**Danio rerio aldh6a1 – Methylmalonate-semialdehyde/malonate-semialdehyde dehydrogenase [acylating], mitochondrial**

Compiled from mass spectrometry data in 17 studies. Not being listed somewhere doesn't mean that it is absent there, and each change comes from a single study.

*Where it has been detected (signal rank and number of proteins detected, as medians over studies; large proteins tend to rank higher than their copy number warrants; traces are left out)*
* atrium	#80 of 5300 (1 study)
* ventricle	#86 of 5000 (1 study)
* liver	#68 of 3000 (2 studies, 58 to 79)
* heart	#74 of 1200 (1 study)
* heart ventricle	#91 of 440 (1 study)
* embryo	#240 of 2700 (2 studies, 100 to 380)
* endothelial cells	#270 of 2000 (1 study)
* heart atrium	#220 of 830 (1 study)
* larval trunk	#610 of 5700 (1 study)
* eye	#510 of 2700 (1 study)
* larva	#360 of 1300 (1 study)
* PAC2 cells	#840 of 6400 (1 study)
* medulla oblongata	#300 of 580 (1 study)
* gastrointestinal tract	#570 of 1700 (1 study)
* tectum and habenula	#450 of 720 (1 study)
* sperm	#1200 of 4700 (1 study)
* testis	#680 of 1100 (1 study)

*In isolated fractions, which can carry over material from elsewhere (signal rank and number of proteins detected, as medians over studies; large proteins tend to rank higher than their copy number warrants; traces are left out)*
* retina photoreceptors, outer segments	#120 of 1000 (1 study)
* skeletal muscle, mitochondria	#210 of 1100 (1 study)

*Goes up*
* day 28 (late stationary phase) vs day 4 (early exponential phase), in zebrafish PAC2 embryonic cell line cultured cells: 1.8× (n=3)